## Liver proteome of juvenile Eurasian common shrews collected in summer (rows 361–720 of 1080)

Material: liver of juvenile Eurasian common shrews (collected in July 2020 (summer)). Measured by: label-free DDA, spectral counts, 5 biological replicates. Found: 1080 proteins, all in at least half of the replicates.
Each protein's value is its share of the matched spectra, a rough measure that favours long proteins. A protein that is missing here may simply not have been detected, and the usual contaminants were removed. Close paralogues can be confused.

gene_or_accession,protein,amount (ppm)
XP_004614607.1,60S ribosomal protein L14,680
XP_054977633.1,peroxisomal biogenesis factor 19,680
XP_004611126.1,phosphatidylethanolamine-binding protein 1,680
XP_054984746.1,,680
XP_004618714.1,,670
XP_004600231.1,40S ribosomal protein S6,670
XP_004600619.2,cytochrome b5 type B,670
XP_004620094.1,protein S100-A9,670
XP_054984446.1,,670
XP_054976154.1,,670
XP_054996507.1,,670
XP_004610790.2,cytochrome P450 2D14-like,670
XP_055001756.1,60S ribosomal protein L13,660
XP_054998973.1,reticulocalbin-1,660
XP_054999012.1,mammaglobin-B-like,660
XP_004609202.1,poly(rC)-binding protein 1,660
XP_004607137.1,plasminogen activator inhibitor 1 RNA-binding protein isoform X1,650
XP_004615894.1,"elongation factor Tu, mitochondrial",650
XP_054981332.1,,650
XP_012789010.2,,650
XP_054993570.1,,640
XP_054988182.1,asialoglycoprotein receptor 2,640
XP_054988641.1,,640
XP_004618427.2,stress-induced-phosphoprotein 1,640
XP_004615265.3,mesencephalic astrocyte-derived neurotrophic factor,640
XP_054983757.1,cadherin-2,640
XP_004600349.1,thioredoxin,630
XP_004604246.1,40S ribosomal protein S2,630
XP_054991153.1,ras-related protein Rab-7a,630
XP_054979824.1,endoplasmic reticulum resident protein 44 isoform X1,630
XP_004603493.2,"hydroxymethylglutaryl-CoA lyase, mitochondrial isoform X1",630
XP_004618544.1,,630
XP_004607550.1,"actin, aortic smooth muscle",630
XP_012791623.2,arylacetamide deacetylase,630
XP_004604114.1,"3-hydroxyisobutyrate dehydrogenase, mitochondrial",630
XP_004604989.1,,620
XP_054992500.1,,620
XP_004601084.1,"cytochrome c oxidase subunit 7A1, mitochondrial",620
XP_054984637.1,,620
XP_054977179.1,,620
XP_004604249.1,,620
XP_054993567.1,,610
XP_004612206.1,peptidyl-prolyl cis-trans isomerase FKBP3,610
XP_054990150.1,,610
XP_004602261.2,,610
XP_004618490.1,barrier-to-autointegration factor,610
XP_004616753.1,tropomyosin alpha-1 chain isoform X20,610
XP_054981632.1,acyl-coenzyme A thioesterase 13,610
XP_004611766.1,60S acidic ribosomal protein P1,610
XP_054995160.1,40S ribosomal protein S8,610
XP_004600282.1,talin-1 isoform X1,610
XP_054988648.1,heat shock protein HSP 90-alpha,610
XP_004613999.2,histone H2B type 1-K-like,610
XP_004604920.1,eukaryotic initiation factor 4A-I,600
XP_054990896.1,,600
XP_055003117.1,"short-chain specific acyl-CoA dehydrogenase, mitochondrial",590
XP_054986113.1,lysosomal alpha-glucosidase,590
XP_004600748.2,alanine aminotransferase 2,590
XP_054984047.1,histidine-rich glycoprotein,580
XP_054996248.1,dihydropteridine reductase,580
XP_004614628.1,"3-ketoacyl-CoA thiolase, peroxisomal",580
XP_054995671.1,"splicing factor, proline- and glutamine-rich isoform X1",580
XP_004601983.2,,580
XP_004601668.1,,580
XP_004616996.1,60S ribosomal protein L28,580
XP_004609514.1,dehydrogenase/reductase SDR family member 4 isoform X1,580
XP_004620792.1,flavin reductase (NADPH),570
XP_004612991.1,"NADH dehydrogenase [ubiquinone] 1 beta subcomplex subunit 11, mitochondrial",570
XP_004601758.2,protein ERGIC-53 isoform X1,570
XP_004617468.2,alpha-2-macroglobulin receptor-associated protein,570
XP_054989180.1,prosaposin,570
XP_004617668.1,LRP chaperone MESD,570
XP_054978884.1,amine oxidase [flavin-containing] B,570
XP_004605416.1,,570
XP_004606970.2,indolethylamine N-methyltransferase,570
XP_004600292.1,,570
XP_054994790.1,cytochrome P450 4A7-like,560
XP_004606750.1,NADH dehydrogenase [ubiquinone] 1 beta subcomplex subunit 4,560
XP_004620781.2,cytochrome P450 2A13-like,560
XP_004621284.2,hemopexin,550
XP_004619538.1,"ATP-dependent Clp protease proteolytic subunit, mitochondrial",550
XP_004606782.2,,550
XP_055003144.1,"alanine--glyoxylate aminotransferase 2, mitochondrial",550
XP_054983667.1,,550
XP_004602124.1,,540
XP_055001356.1,,540
XP_054990363.1,"glycine dehydrogenase (decarboxylating), mitochondrial",540
XP_055003128.1,,540
XP_054990346.1,aminoacylase-1,540
XP_004606414.2,,540
XP_004609568.1,,540
XP_004612619.1,charged multivesicular body protein 4b,530
XP_054987503.1,"acetyl-CoA acetyltransferase, mitochondrial",530
XP_054974113.1,"NADH dehydrogenase [ubiquinone] iron-sulfur protein 6, mitochondrial",530
XP_004615363.1,receptor of activated protein C kinase 1,530
XP_004619892.1,60S ribosomal protein L13a isoform X1,530
XP_004619927.2,aspartate dehydrogenase domain-containing protein isoform X2,530
XP_054993576.1,vesicle-associated membrane protein 3,520
XP_054984768.1,,520
XP_054979691.1,ras-related protein Rab-14,520
XP_004610837.1,thymidine phosphorylase isoform X2,520
XP_054995389.1,,520
XP_054977016.1,peroxiredoxin-4,520
XP_004616982.1,40S ribosomal protein S5,520
XP_004618708.1,"cytochrome c1, heme protein, mitochondrial",520
XP_004609917.1,heat shock 70 kDa protein 4 isoform X2,520
XP_055000758.1,serine/arginine-rich splicing factor 3,510
XP_054974804.1,,500
XP_004608207.1,ras-related protein Ral-B,500
XP_004600751.2,"cytochrome b-c1 complex subunit Rieske, mitochondrial",500
XP_004602271.1,,500
XP_004611716.1,mitochondrial import inner membrane translocase subunit Tim8 A,500
XP_004605615.2,alpha-methylacyl-CoA racemase,500
XP_054980228.1,,500
XP_054995237.1,NSFL1 cofactor p47,490
XP_054983928.1,dihydropyrimidinase,490
XP_004609196.1,protein FAM136A,490
XP_004609624.1,"isovaleryl-CoA dehydrogenase, mitochondrial",490
XP_004611645.2,glutathione peroxidase 3,490
XP_004617532.2,"grpE protein homolog 1, mitochondrial",490
XP_012787351.2,C-type lectin domain family 10 member A,490
XP_054999526.1,L-gulonolactone oxidase,490
XP_004620310.1,,490
XP_004609172.1,sepiapterin reductase,480
XP_054975254.1,"4-hydroxy-2-oxoglutarate aldolase, mitochondrial isoform X1",480
XP_004617680.1,isocitrate dehydrogenase,470
XP_054982857.1,,470
XP_004604886.1,ester hydrolase C11orf54 homolog isoform X2,470
XP_004600769.1,glucose-6-phosphate isomerase,460
XP_004615592.1,cytochrome b-c1 complex subunit 9,460
XP_055003189.1,SEC14-like protein 2,460
XP_004619631.2,"glutaredoxin-related protein 5, mitochondrial",450
XP_004609655.1,synaptosomal-associated protein 23,450
XP_054974746.1,"ATP synthase membrane subunit K, mitochondrial",450
XP_054981081.1,40S ribosomal protein S28,450
XP_054977910.1,,450
XP_012791250.1,cytochrome P450 2C21-like,450
XP_004608824.1,eukaryotic translation initiation factor 1,450
XP_004610542.1,heme oxygenase 1,450
XP_004620110.1,proteasome subunit alpha type-5 isoform X1,450
XP_054983925.1,peptidyl-prolyl cis-trans isomerase FKBP11 isoform X1,440
XP_012790028.1,tartrate-resistant acid phosphatase type 5,440
XP_004604611.2,putative 2-oxo-4-hydroxy-4-carboxy-5-ureidoimidazoline decarboxylase,440
XP_012790124.2,zinc-alpha-2-glycoprotein,440
XP_012789492.2,,440
XP_004616713.1,60S ribosomal protein L18a,440
XP_004620828.1,,440
XP_004602996.1,retinol-binding protein 1,440
XP_004604261.1,tryptase-like,430
XP_004617724.1,prefoldin subunit 6,430
XP_054987241.1,THO complex subunit 4,430
XP_054998989.1,nucleosome assembly protein 1-like 4,430
XP_004615386.1,carbonyl reductase,430
XP_012789041.2,,430
XP_004616874.1,,430
XP_004607785.2,small nuclear ribonucleoprotein Sm D2,430
XP_004600303.1,glyoxylate reductase/hydroxypyruvate reductase,430
XP_004614289.3,C-Myc-binding protein,430
XP_054999410.1,,420
XP_004605621.1,activated RNA polymerase II transcriptional coactivator p15,420
XP_004602380.1,cystatin-B,420
XP_004620449.1,,420
XP_004610416.1,,420
XP_004611973.2,,420
XP_055001202.1,dihydropyrimidine dehydrogenase,420
XP_054981775.1,,420
XP_004607530.1,"39S ribosomal protein L40, mitochondrial",420
XP_055003305.1,immunoglobulin lambda-1 light chain-like,420
XP_004609683.1,eukaryotic translation initiation factor 3 subunit J,410
XP_004613952.1,,410
XP_004604849.1,,410
XP_054995798.1,transmembrane emp24 domain-containing protein 5 isoform X1,410
XP_004601327.1,NADH dehydrogenase [ubiquinone] 1 beta subcomplex subunit 3,410
XP_054992567.1,eukaryotic translation initiation factor 4H,410
XP_012788707.2,UDP-glucuronosyltransferase 1A1 isoform X1,410
XP_004621561.1,,410
XP_004618176.2,carbonic anhydrase 14,410
XP_004615678.2,,400
XP_004617766.1,60S ribosomal protein L10a,400
XP_004610588.1,hsc70-interacting protein,400
XP_004620601.1,aldo-keto reductase family 1 member A1 isoform X2,400
XP_004608344.1,staphylococcal nuclease domain-containing protein 1,400
XP_004619305.3,,400
XP_004601839.1,,400
XP_054981847.1,alanine aminotransferase 1,400
XP_054974339.1,histidine ammonia-lyase,400
XP_055001541.1,,390
XP_004621644.1,,390
XP_054993842.1,T-complex protein 1 subunit epsilon isoform X1,390
XP_004617420.1,proteasome subunit beta type-1,390
XP_054977172.1,gamma-interferon-inducible protein 16,390
XP_054978548.1,"NADH dehydrogenase [ubiquinone] iron-sulfur protein 4, mitochondrial",390
XP_004605357.2,aldo-keto reductase family 1 member C15-like,390
XP_054974212.1,pregnancy zone protein,390
XP_004612073.2,succinate--CoA ligase,390
XP_004621194.2,alpha-1-acid glycoprotein-like,390
XP_004602484.1,gamma-glutamyl hydrolase,390
XP_054984541.1,,380
XP_004616322.1,F-actin-capping protein subunit alpha-1,380
XP_012791660.2,alpha-2-HS-glycoprotein,380
XP_004607447.1,,380
XP_004610274.1,transmembrane emp24 domain-containing protein 10,380
XP_054995782.1,basement membrane-specific heparan sulfate proteoglycan core protein,380
XP_004609620.1,signal recognition particle 14 kDa protein,380
XP_004619254.1,,380
XP_004606792.2,,380
XP_054999919.1,ethanolamine-phosphate phospho-lyase,380
XP_054992444.1,myristoylated alanine-rich C-kinase substrate,370
XP_054991602.1,,370
XP_054997010.1,,370
XP_004604781.1,"ATP synthase subunit g, mitochondrial",370
XP_004609208.1,,370
XP_012787549.2,,370
XP_004609989.1,NADH dehydrogenase [ubiquinone] 1 alpha subcomplex subunit 2,370
XP_054996494.1,peroxisomal membrane protein PEX14 isoform X1,370
XP_012789493.2,,370
XP_054999027.1,,370
XP_004615500.1,annexin A11,370
XP_004620119.1,glutathione S-transferase Mu 1-like isoform X1,360
XP_054986368.1,26S proteasome non-ATPase regulatory subunit 4,360
XP_004619072.2,kynurenine 3-monooxygenase,360
XP_004614793.2,,360
XP_004600847.1,5-hydroxyisourate hydrolase-like isoform X2,360
XP_012790092.2,,360
XP_004606207.2,"electron transfer flavoprotein-ubiquinone oxidoreductase, mitochondrial",360
XP_054982297.1,vesicle-associated membrane protein-associated protein A,360
XP_004617433.1,40S ribosomal protein S16,360
XP_054993389.1,cathepsin Z,360
XP_004609922.1,S-phase kinase-associated protein 1,360
XP_054976352.1,,360
XP_054974381.1,,360
XP_004613637.1,proteasome subunit alpha type-1,360
XP_004618986.1,ketohexokinase isoform X2,360
XP_054975002.1,cytochrome P450 2E1-like,360
XP_004622918.2,,360
XP_004605813.2,thiosulfate sulfurtransferase/rhodanese-like domain-containing protein 3,350
XP_055003304.1,immunoglobulin lambda-1 light chain-like,350
XP_054986239.1,,350
XP_054974366.1,,350
XP_004612420.1,"C-1-tetrahydrofolate synthase, cytoplasmic",350
XP_004601796.1,"RNA transcription, translation and transport factor protein",350
XP_004602718.1,T-complex protein 1 subunit beta,340
XP_004609641.1,calcineurin B homologous protein 1,340
XP_004619279.1,RNA-binding protein 8A,340
XP_004612384.1,enhancer of rudimentary homolog,340
XP_054996743.1,embigin,340
XP_012790549.1,T-complex protein 1 subunit theta,340
XP_004608613.2,beta-hexosaminidase subunit beta-like,340
XP_004619466.1,60S ribosomal protein L36,340
XP_004611010.2,DDRGK domain-containing protein 1,340
XP_054976904.1,,330
XP_054991769.1,MICOS complex subunit MIC25,330
XP_054995323.1,dynein light chain roadblock-type 1,330
XP_055003263.1,2-oxoadipate dehydrogenase complex component E1,330
XP_004608264.2,glutathione S-transferase kappa 1,330
XP_004603454.2,dolichyl-diphosphooligosaccharide--protein glycosyltransferase 48 kDa subunit,330
XP_004618537.1,"NADH dehydrogenase [ubiquinone] flavoprotein 1, mitochondrial",330
XP_004610737.1,"thioredoxin, mitochondrial",330
XP_004612557.1,dolichyl-diphosphooligosaccharide--protein glycosyltransferase subunit 2 isoform X2,330
XP_054985073.1,,330
XP_054990148.1,cytoplasmic aconitate hydratase,330
XP_054988228.1,complement C5-like,330
XP_004604752.1,6-pyruvoyl tetrahydrobiopterin synthase,330
XP_054974519.1,N-acylneuraminate cytidylyltransferase,330
XP_004608530.2,,330
XP_054986080.1,,320
XP_055003626.1,,320
XP_004602080.1,transmembrane emp24 domain-containing protein 4,320
XP_004621757.1,NADH dehydrogenase [ubiquinone] 1 subunit C2,320
XP_004613621.2,NADH dehydrogenase [ubiquinone] 1 alpha subcomplex subunit 8,320
XP_054985443.1,cytochrome c oxidase subunit 6C,320
XP_054978920.1,protein dpy-30 homolog isoform X1,320
XP_004620955.1,mitochondrial fission 1 protein,320
XP_054985990.1,"39S ribosomal protein L12, mitochondrial",320
XP_054995809.1,protein S100-A13,320
XP_004621114.1,,320
XP_004613017.2,osteoclast-stimulating factor 1,320
XP_004615304.1,"aminomethyltransferase, mitochondrial",320
XP_004607542.1,ran-specific GTPase-activating protein,320
XP_004602835.1,phenylalanine-4-hydroxylase isoform X1,320
XP_012788785.2,,320
XP_004614663.2,"5-beta-cholestane-3-alpha,7-alpha-diol 12-alpha-hydroxylase",310
XP_054998057.1,,310
XP_054983023.1,kynureninase,310
XP_054976786.1,"eukaryotic translation initiation factor 1A, X-chromosomal",310
XP_004602810.2,probable imidazolonepropionase isoform X1,310
XP_004617950.2,N-acylethanolamine-hydrolyzing acid amidase,300
XP_054976587.1,,300
XP_012788435.2,,300
XP_012788261.1,nucleoside diphosphate kinase A,300
XP_004603711.2,"agmatinase, mitochondrial",300
XP_004621273.1,tripeptidyl-peptidase 1,300
XP_004608552.1,alpha-ketoglutarate dehydrogenase component 4,300
XP_055002994.1,14-3-3 protein eta,300
XP_004600193.1,"GTP:AMP phosphotransferase AK3, mitochondrial",300
XP_004601699.1,dynactin subunit 2,300
XP_054987426.1,mitochondrial antiviral-signaling protein,300
XP_054989255.1,proteasome subunit alpha type-6,300
XP_054993270.1,ubiquitin-fold modifier 1,300
XP_004600246.1,NADH dehydrogenase [ubiquinone] 1 beta subcomplex subunit 6,300
XP_004616184.1,60S ribosomal protein L17,300
XP_054991134.1,,300
XP_054979913.1,dnaJ homolog subfamily A member 1,300
XP_054997928.1,caprin-1,290
XP_054982434.1,bone marrow stromal antigen 2,290
XP_004608836.1,,290
XP_012787553.2,,290
XP_054990339.1,"ATP synthase subunit f, mitochondrial",290
XP_054998710.1,NHP2-like protein 1,290
XP_004606601.1,,290
XP_055001961.1,tyrosine aminotransferase,290
XP_054977200.1,"glutamine synthetase, partial",290
XP_004618043.1,probable ATP-dependent RNA helicase DDX5,290
XP_004601642.1,SAP domain-containing ribonucleoprotein,290
XP_004607883.1,apolipoprotein C-II,290
XP_004609553.1,,290
XP_004607756.1,,290
XP_004603558.1,syntaxin-12,290
XP_054976371.1,immunoglobulin kappa light chain-like,290
XP_004605985.2,"39S ribosomal protein L2, mitochondrial isoform X1",290
XP_004618228.1,transmembrane emp24 domain-containing protein 7,280
XP_054978370.1,,280
XP_054982928.1,serpin B6,280
XP_054983231.1,vesicular integral-membrane protein VIP36,280
XP_004614848.1,,280
XP_004611070.1,"serine/threonine-protein phosphatase PGAM5, mitochondrial isoform X1",280
XP_054987461.1,"28S ribosomal protein S26, mitochondrial",280
XP_004600333.2,protein NipSnap homolog 3A,280
XP_012789165.2,,280
XP_055001420.1,heterogeneous nuclear ribonucleoprotein L isoform X1,280
XP_004620092.1,protein S100-A8,280
XP_004613015.1,annexin A1 isoform X3,270
XP_004607683.2,mannose-binding protein C,270
XP_004612596.1,eukaryotic translation initiation factor 6,270
XP_004610928.2,,270
XP_054987651.1,,270
XP_055003628.1,transmembrane emp24 domain-containing protein 2,270
XP_004608778.1,LIM and SH3 domain protein 1,260
XP_054989634.1,,260
XP_054975730.1,,260
XP_054976877.1,,260
XP_004609852.2,beta-2-microglobulin,260
XP_055000940.1,,260
XP_004600557.1,coactosin-like protein,260
XP_054981591.1,tubulin beta chain,260
XP_004616402.1,,260
XP_004601678.2,retinol dehydrogenase 16-like,260
XP_004601199.2,lupus La protein,260
XP_054974940.1,eukaryotic translation initiation factor 3 subunit A,250
XP_004612891.1,"serine hydroxymethyltransferase, cytosolic",250
XP_004619896.1,40S ribosomal protein S11,250
XP_054987459.1,rho GDP-dissociation inhibitor 1,250
XP_004610300.2,,250
XP_054993501.1,DNA topoisomerase 1,250
XP_004613931.2,4-trimethylaminobutyraldehyde dehydrogenase,250
XP_004601671.1,,250
XP_054977637.1,,250
XP_054999014.1,secretoglobin family 1D member-like,250
XP_054976716.1,"NADH dehydrogenase [ubiquinone] 1 alpha subcomplex subunit 10, mitochondrial",250
XP_054993001.1,"peroxisomal 2,4-dienoyl-CoA reductase [(3E)-enoyl-CoA-producing]",250